## Homo sapiens PERP – p53 apoptosis effector related to PMP-22

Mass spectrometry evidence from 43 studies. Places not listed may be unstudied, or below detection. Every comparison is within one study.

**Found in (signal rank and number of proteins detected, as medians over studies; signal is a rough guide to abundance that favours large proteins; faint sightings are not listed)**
• inner limiting membrane — #200 of 670 (1 study)
• amniotic fluid cells — #520 of 2700 (1 study)
• saliva (microbial community with Homo sapiens) — #350 of 1100 (1 study)
• epiretinal membrane — #530 of 1200 (1 study)
• organotypic epidermis — #1300 of 6700 (1 study)
• fibroblastic foci — #850 of 2700 (1 study)
• epidermal keratinocytes — #1300 of 3400 (2 studies, 1200 to 1300)
• A549-ACE2 cells (Homo sapiens with Severe acute respiratory syndrome-related coronavirus) — #2000 of 5700 (1 study)
• honeycomb cyst airway — #1600 of 3500 (1 study)
• A549-ACE2 cells (Homo sapiens with Severe acute respiratory syndrome coronavirus 2) — #2000 of 5700 (1 study)
• A549-ACE2 cells — #2100 of 5700 (1 study)
• DLD-1 cells — #2600 of 6600 (5 studies, 1900 to 4000)
• left ventricle — #2700 of 5300 (2 studies, 1800 to 3600)
• T cells — #2300 of 4000 (1 study)
• hepatocytes — #2700 of 5100 (1 study)
• LS174T cells — #2900 of 6000 (1 study)
• BxPC-3 cells — #2300 of 3400 (1 study)
• prostate cancer organoids — #3700 of 7100 (1 study)
• SW480 cells — #3900 of 7800 (2 studies, 2100 to 5800)
• cardiac organoids — #3900 of 6600 (1 study)
• OE33 cells — #3700 of 5500 (1 study)
• HCT116 cells — #4400 of 7200 (3 studies, 3600 to 4400)
• HT-29 cells — #5100 of 9400 (2 studies, 4700 to 5500)
• hepatic stellate cells — #4300 of 6400 (1 study)
• A549 cells — #5000 of 7800 (2 studies, 4900 to 5000)
• OECM-1 cells — #4600 of 6700 (1 study)
• SW1463 cells — #5300 of 8600 (1 study)
• cultured cancer cells — #5300 of 8300 (1 study)
• head and neck squamous cell carcinoma tumor — #5800 of 9200 (1 study)
• MIA PaCa-2 cells — #5900 of 8600 (1 study)

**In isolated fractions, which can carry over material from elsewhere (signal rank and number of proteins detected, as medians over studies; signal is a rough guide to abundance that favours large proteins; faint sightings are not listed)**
• amniotic fluid, extracellular vesicles — #630 of 3400 (2 studies, 240 to 1000)
• lung, extracellular vesicles — #550 of 1800 (1 study)
• ascites, extracellular vesicles — #860 of 2900 (1 study)

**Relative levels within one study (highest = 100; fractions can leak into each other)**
• upper aerodigestive tract cancer cell lines 100, esophagus cancer cell lines 45
• hepatocytes 100, hepatic stellate cells 36, liver sinusoidal endothelial cells 20

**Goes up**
• normal human epidermal keratinocytes cultured from neonatal foreskin; Q-VD-OPh vs DMSO vehicle: 2.4× (n=3)
• human Huh7 hepatoma cells; 10 mM FAC vs untreated: 1.5× (n=4)
• proliferative early-passage human IMR90 lung fibroblasts; DMAG-17 (3 days) vs untreated: 1.7× (n=3)
• human induced pluripotent stem cells differentiated into keratinocytes in culture; day 17 of differentiation vs day 0: 4.8× (n=5)
• human LM3 hepatocellular carcinoma cells; MALAT1 knockdown vs negative control: quantified only in MALAT1 knockdown (n=3)
• human LNCaP cells grown in charcoal-stripped serum medium; 10 nM R1881 vs ethanol vehicle: 1.7× (n=3)
• human PaTu-8902 pancreatic cancer cells; 5 uM brequinar (7 days) vs DMSO: 1.5× (n=3)
• human PaTu-8988T pancreatic cancer cells; 5 uM brequinar (24 h) vs DMSO: 1.4× (n=3)

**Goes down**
• human 22Rv1 prostate cancer cells vs human RWPE-1 benign prostate epithelial cells; 22Rv1 prostate cancer cells vs benign RWPE-1 cells, both in MEM: 6.8× (n=3)
• human HCT-116 colon cancer cells; CB093 (24 h) vs DMSO: 1.7× (n=4)
• human LNCaP prostate cancer cells vs human RWPE-1 benign prostate epithelial cells; LNCaP prostate cancer cells vs benign RWPE-1 cells, both in MEM: 4× (n=3)
• human PC3 prostate cancer cells vs human RWPE-1 benign prostate epithelial cells; PC3 prostate cancer cells vs benign RWPE-1 cells, both in MEM: 9.6× (n=3)

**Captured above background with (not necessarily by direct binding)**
• native mononucleosome chromatin immunoprecipitates from human HEK293T cells; VPS72 antibody IP vs GFP antibody IP: quantified only in VPS72 IP (n=2)

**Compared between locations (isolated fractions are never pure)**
• laser-capture microdissected formalin-fixed lung tissue from humans; fibroblastic foci vs IPF alveoli: 4.5× higher (n=12)
• Homo sapiens; hepatic stellate cells vs hepatocytes: 2.7× lower (n=3)
• Homo sapiens; liver sinusoidal endothelial cells vs hepatocytes: 5× lower (n=3)